TG 16:1_30:0

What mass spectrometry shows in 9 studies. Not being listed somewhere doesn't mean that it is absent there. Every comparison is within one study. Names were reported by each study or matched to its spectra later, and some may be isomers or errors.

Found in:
* blood plasma (Homo sapiens); 3 studies
* blood serum (Homo sapiens); 1 study
* umbilical cord blood plasma (Homo sapiens); 1 study
* MCF-7 cells (Homo sapiens); 1 study
* T-47D cells (Homo sapiens); 1 study
* A549 cells (Homo sapiens); 1 study
* bone marrow-derived macrophages (Mus musculus); 1 study
* liver (Mus musculus); 1 study

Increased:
* bone marrow-derived macrophages from male C57BL/6J mice; acetylated LDL preload vs untreated: 4.4× (n=4)
* bone marrow-derived macrophages from male C57BL/6J mice; TLR2 ligand (48 h) vs untreated: 4.5× (n=4)
* bone marrow-derived macrophages from male C57BL/6J mice; TLR3 ligand (48 h) vs untreated: 15× (n=4)
* bone marrow-derived macrophages from male C57BL/6J mice; TLR4 ligand (48 h) vs untreated: 65× (n=4); this study has 7 more such comparisons
* bone marrow-derived macrophages differentiated in culture from C57BL/6J mice; TLR2 ligand (24 h) vs untreated: 2.8× (n=4)
* bone marrow-derived macrophages differentiated in culture from C57BL/6J mice; TLR7 ligand (24 h) vs untreated: 2.8× (n=4)
* bone marrow-derived macrophages differentiated in culture from C57BL/6J mice; TLR9 ligand (24 h) vs untreated: 2.9× (n=4)
* bone marrow-derived macrophages differentiated in culture from C57BL/6J mice; TLR2 ligand (48 h) vs untreated: 9× (n=4); this study has 4 more such comparisons
* bone marrow-derived macrophages from C57BL/6J mice; TLR2 ligand (48 h) vs untreated: 7.4× (n=4)
* bone marrow-derived macrophages from C57BL/6J mice; TLR3 ligand (48 h) vs untreated: 22× (n=4)
* bone marrow-derived macrophages from C57BL/6J mice; TLR4 ligand (48 h) vs untreated: 32× (n=4)
* bone marrow-derived macrophages from C57BL/6J mice; TLR7 ligand (48 h) vs untreated: 46× (n=4); this study has 2 more such comparisons
* bone marrow-derived macrophages from C57BL/6J mice, wild-type; interferon-beta vs untreated: 2× (n=4)
* bone marrow-derived macrophages from C57BL/6J mice, wild-type; interferon-gamma vs untreated: 2.1× (n=4)
* bone marrow-derived macrophages from C57BL/6J mice, wild-type; TLR3 ligand vs untreated: 5.7× (n=4)
* bone marrow-derived macrophages from C57BL/6J mice, wild-type; TLR4 ligand vs untreated: 12× (n=4); this study has 4 more such comparisons
* human MCF-7 breast cancer cells; giredestrant (2 days) vs DMSO: 1.6× (n=4)
* human MCF-7 breast cancer cells; giredestrant plus palbociclib (7 days) vs DMSO: 1.8× (n=4)

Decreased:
* human T-47D breast cancer cells; giredestrant (1 nM, 7 days) vs DMSO: 1.7× (n=4)
* human T-47D breast cancer cells; palbociclib (200 nM, 7 days) vs DMSO: 1.6× (n=4)
* human T-47D breast cancer cells; giredestrant plus palbociclib (7 days) vs DMSO: 2.3× (n=4)